Homo sapiens PPP1R3E, Protein phosphatase 1 regulatory subunit 3E

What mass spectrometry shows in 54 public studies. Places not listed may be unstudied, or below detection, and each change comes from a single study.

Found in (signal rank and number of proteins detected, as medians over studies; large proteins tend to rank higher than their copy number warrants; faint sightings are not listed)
platelets — no. 1300 of 3500 (5 studies, 780 to 1400)
blood platelets — no. 1200 of 2600 (4 studies, 800 to 1900)
LS180 cells — no. 3200 of 11000 (1 study)
Merkel cell carcinoma xenograft tumor (Homo sapiens with Mus musculus) — no. 3700 of 11000 (1 study)
peripheral blood mononuclear cells — no. 3000 of 6500 (2 studies, 2700 to 3400)
HEK293 Flp-In cells — no. 3600 of 8400 (1 study)
NCI-H660 cells — no. 4400 of 9500 (1 study)
pancreatic neuroendocrine neoplasm — no. 3900 of 7000 (1 study)
articular chondrocytes — no. 4100 of 7200 (1 study)
RCC4 cells — no. 3900 of 6300 (1 study)
pancreatic islets — no. 4200 of 6900 (1 study)
prefrontal cortex — no. 4700 of 8500 (1 study)
adrenal gland — no. 4400 of 6300 (1 study)
HEK293T cells — no. 5200 of 8100 (1 study)
mobilized peripheral blood CD34+ cells — no. 5400 of 8300 (1 study)
HepG2 cells — no. 5400 of 7900 (2 studies, 5100 to 5700)

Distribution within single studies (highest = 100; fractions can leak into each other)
COG-LL-394h cells 100, NALM-16 cells 79, MHH-CALL-2 cells 63, COG-LL-355h cells 51, down to NALM-6 cells 12

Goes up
gefitinib-resistant HCC827/GR vs parental HCC827 — human HCC827 lung adenocarcinoma cells — quantified only in GR resistant (n=3)
doxycycline-induced SPG7 E409Q vs uninduced (DMSO) — human HEK cells with inducible His-tagged SPG7 — 1.8× (n=5)
day 1 vs day 0 of neuronal differentiation — H9 human embryonic stem cells differentiating into induced neurons by NGN2 induction — 2× (n=2)
day 2 vs day 0 of neuronal differentiation — H9 human embryonic stem cells differentiating into induced neurons by NGN2 induction — 4.9× (n=2)
day 4 vs day 0 of neuronal differentiation — H9 human embryonic stem cells differentiating into induced neurons by NGN2 induction — 6.1× (n=2)
day 6 vs day 0 of neuronal differentiation — H9 human embryonic stem cells differentiating into induced neurons by NGN2 induction — 5.6× (n=2); this study has 3 more such comparisons
day 7 of neuronal induction vs undifferentiated iPSCs — human iPSC-derived cells carrying doxycycline-inducible NGN2, cultured feeder-free — quantified only in Day 7 neurons (n=3)
day 14 of neuronal induction vs undifferentiated iPSCs — human iPSC-derived cells carrying doxycycline-inducible NGN2, cultured feeder-free — quantified only in Day 14 neurons (n=3)
day 60 vs day 5 of maturation, wild type — human iPSC-derived cardiomyocytes — quantified only in WT day 60 flat (n=3)
day 3 of neuronal differentiation vs undifferentiated iPSCs — human KOLF2.1J iPSCs differentiated into neurons in culture — quantified only in day 3 (n=5)
day 10 of neuronal differentiation vs undifferentiated iPSCs — human KOLF2.1J iPSCs differentiated into neurons in culture — quantified only in day 10 (n=5)
day 14 of neuronal differentiation vs undifferentiated iPSCs — human KOLF2.1J iPSCs differentiated into neurons in culture — quantified only in day 14 (n=5)
day 21 of neuronal differentiation vs undifferentiated iPSCs — human KOLF2.1J iPSCs differentiated into neurons in culture — quantified only in day 21 (n=5)
day 28 of neuronal differentiation vs undifferentiated iPSCs — human KOLF2.1J iPSCs differentiated into neurons in culture — quantified only in day 28 (n=5)
large cell neuroendocrine carcinoma vs adenocarcinoma — early-stage non-small cell lung cancer tumours — 1.6× (n=10)
ALKAL2 with lorlatinib vs ALKAL2 alone, 24 h — human NB1 neuroblastoma cells — 1.3× (n=2)
5 uM brequinar (24 h) vs DMSO — human PaTu-8988T pancreatic cancer cells — 1.4× (n=3)
JNJ-64619178 plus indisulam (96 h) vs DMSO — human PSN1 pancreatic cancer cells — 2.3× (n=8)
early-onset Alzheimer's disease vs age-matched cognitively unimpaired younger controls — post-mortem middle temporal lobe grey matter from human donors — 1.6× (n=11)

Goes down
adrenocortical tumour vs normal adrenal tissue — adrenal gland tissue from children — 1.6× (n=32)
7 days storage vs immediate processing, citrate tube — large extracellular vesicles isolated from blood plasma of healthy adults — quantified only in Citrate 0 d (n=3)
chronic heat stress 39 °C for 4 days vs 37 °C, wild type — human HEK293T cells — 3× (n=3)
chronic heat stress 39 °C for 4 days vs 37 °C, Hsp90β knockout — human HEK293T cells — 2.9× (n=3)
diclofenac vs DMSO vehicle — human HepG2 hepatoma cells — 1.5× (n=3)
lymphocyte-rich hepatocellular carcinoma vs adjacent normal tissue — formalin-fixed paraffin-embedded liver tissue from patients with hepatocellular carcinoma — 1.8× (n=13)
48 h after enzymatic dissociation vs undissociated monolayer — human induced pluripotent stem cell-derived retinal pigment epithelium monolayers — 1.4× (n=3)
acidic pH 6.4 vs pH 7.4, both in hypoxia — human SW1222 colorectal cancer cells — 2.2× (n=3)

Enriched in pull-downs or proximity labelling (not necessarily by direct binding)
PP1alpha pull-down vs GFP alone — Strep-Tactin pull-downs from human HEK293 Flp-In T-REx cells stably expressing Strep-HA tagged bait proteins — quantified only in PP1alpha bait (n=3)

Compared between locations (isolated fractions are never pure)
nucleus vs cytosol, resting cells — Homo sapiens CD4+ T cells — 3.1× lower (n=3)
membrane/organelle fraction vs cytosol, resting cells — Homo sapiens CD4+ T cells — 2.6× lower (n=3)

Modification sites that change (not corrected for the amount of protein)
S16 phosphorylation (Q9H7J1): CRP-XL (10 µg/ml, 5 min) vs resting — washed blood platelets from healthy adult volunteers — 1.7× higher (n=5)
S16 phosphorylation (Q9H7J1): 10% serum (10 min) vs untreated — human BT-474 cells — 2.5× lower (n=4)
S16 phosphorylation (Q9H7J1): 10% serum (10 min) vs untreated — human cardiac myocytes (HCM) in culture — 2.4× lower (n=4)
S16 phosphorylation (Q9H7J1): 10% serum (10 min) vs untreated — human DLD-1 cells — 2.4× lower (n=4)
S16 phosphorylation (Q9H7J1): tamoxifen-resistant (TAMR) vs parental, both serum-starved and unstimulated — human MCF7 breast cancer cells — 7.9× higher (n=3)
S16 phosphorylation (Q9H7J1): 10% serum (10 min) vs untreated — human ML-1 cells — 1.5× lower (n=4)
S33 phosphorylation (Q9H7J1): 30 min anti-IgM stimulation vs unstimulated, both with DMSO solvent — human BL-2 Burkitt lymphoma cells — 3.3× higher (n=2)
S33 phosphorylation (Q9H7J1): CRP-XL (10 µg/ml, 5 min) vs resting — washed blood platelets from healthy adult volunteers — 2.4× higher (n=5)
S33 phosphorylation (Q9H7J1): bFGF (50 ng/ml, 5 min) vs PBS, both with DMSO pretreatment — human D425 medulloblastoma cells — 1.4× higher (n=3)
S33 phosphorylation (Q9H7J1): 10% serum (10 min) vs untreated — human HepG2 cells — 6× higher (n=4)
S33 phosphorylation (Q9H7J1): brigatinib (2.5 µM, 1 h) vs untreated — human OVCAR-8 ovarian cancer cells — 3× lower (n=3)
S33 phosphorylation (Q9H7J1): brigatinib (2.5 µM, 24 h) vs untreated — human OVCAR-8 ovarian cancer cells — 3.5× lower (n=3)
S33 phosphorylation (Q9H7J1): GLP-1 (100 nM) vs buffer with 10 mM glucose — human pancreatic islets from an organ donor — 1.9× higher (n=4)
S33 phosphorylation (Q9H7J1): DYRK1A(WT)-SFB overexpression vs parental — human RPE-1 retinal pigment epithelial cells — 1.5× lower (n=4)
S33 phosphorylation (Q9H7J1): kinase-dead DYRK1A(K188R)-SFB vs wild-type DYRK1A-SFB overexpression — human RPE-1 retinal pigment epithelial cells — 1.5× higher (n=4)
S66 phosphorylation (Q9H7J1): 4 days vs 0 min of differentiation — human pluripotent stem cells differentiating into cerebral organoids — 2.2× higher (n=4)
S66 phosphorylation (Q9H7J1): 8 days vs 0 min of differentiation — human pluripotent stem cells differentiating into cerebral organoids — 2.9× higher (n=4)